Title: Rattus norvegicus cAMP-dependent protein kinase type I-beta regulatory subunit (Prkar1b)

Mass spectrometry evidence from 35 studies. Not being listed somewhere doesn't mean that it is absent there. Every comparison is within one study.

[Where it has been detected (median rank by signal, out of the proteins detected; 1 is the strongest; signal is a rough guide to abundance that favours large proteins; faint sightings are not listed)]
INS-1 cells; #660 of 5000 (1 study)
INS-1E cells; #740 of 6300 (2 studies, 660 to 830)
lateral septum; #870 of 3800 (1 study)
neurointermediate lobe of pituitary; #1500 of 7400 (2 studies, 1400 to 1600)
frontal cortex; #1400 of 5800 (2 studies, 1400 to 1500)
INS-1 832/13 cells; #1100 of 3200 (1 study)
spinal dorsal horn; #940 of 1700 (1 study)
medial prefrontal cortex; #1700 of 4500 (1 study)
medial amygdala; #1700 of 4500 (1 study)
spinal cord; #2000 of 6200 (3 studies, 1700 to 4600)
hippocampus; #2000 of 4800 (7 studies, 1500 to 2400)
neocortex; #1700 of 3300 (1 study)
brain; #1800 of 3200 (7 studies, 1000 to 3100)
cerebellum molecular layer; #2400 of 5100 (1 study)
nucleus accumbens; #2600 of 5900 (2 studies, 2600 to 2700)
cortical neurons; #2000 of 3300 (2 studies, 1200 to 2900)
cerebellar white matter; #3200 of 4900 (1 study)

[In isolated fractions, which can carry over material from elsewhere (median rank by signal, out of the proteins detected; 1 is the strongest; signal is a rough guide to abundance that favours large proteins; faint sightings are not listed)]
INS-1E cells, nucleus; #390 of 9300 (1 study)
INS-1E cells, membranes; #580 of 9300 (1 study)
INS-1E cells, cytoplasm; #870 of 6800 (1 study)
frontal cortex, synaptosomes; #1100 of 6700 (1 study)

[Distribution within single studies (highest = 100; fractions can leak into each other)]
fractions of INS-1E cells: nucleus 100, membranes 42, whole 34, cytoplasm 31

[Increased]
cultured cortical neurons of rat; Staufen2 knockdown vs control shRNA: 1.8× (n=4)
rat PC12 cells (total cell lysate); ATG5 knockout vs wild type: quantified only in ATG5 KO (n=3)

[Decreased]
colonic epithelial cells isolated from male Wistar Munich rats; bile acid diet (1% w/w, 10 days) vs control diet: 1.4× (n=5)

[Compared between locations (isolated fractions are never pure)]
Rattus norvegicus INS-1E cells; nucleus vs total lysate: 2.8× higher (n=3)
Rattus norvegicus; liver vs brain: quantified only in brain (n=8, technical repeats)

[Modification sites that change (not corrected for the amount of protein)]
S77 phosphorylation (P81377): differentiated rat L6 myotubes; hyperosmotic stress vs untreated: 2.5× lower (n=3)
S83 phosphorylation (P81377): differentiated rat L6 myotubes; hyperosmotic stress vs untreated: 2.3× lower (n=3)